Plasmodium falciparum PF3D7_1363100 Uncharacterized protein

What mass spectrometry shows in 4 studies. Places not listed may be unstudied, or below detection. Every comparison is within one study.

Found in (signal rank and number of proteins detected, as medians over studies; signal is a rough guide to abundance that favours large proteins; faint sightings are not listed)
  cultured cells  rank 2100 of 3800 (2 studies)
  gametocytes  rank 2100 of 3500 (2 studies, 1300 to 2900)
  asexual blood stage (Plasmodium falciparum with Homo sapiens)  rank 3500 of 5900 (1 study)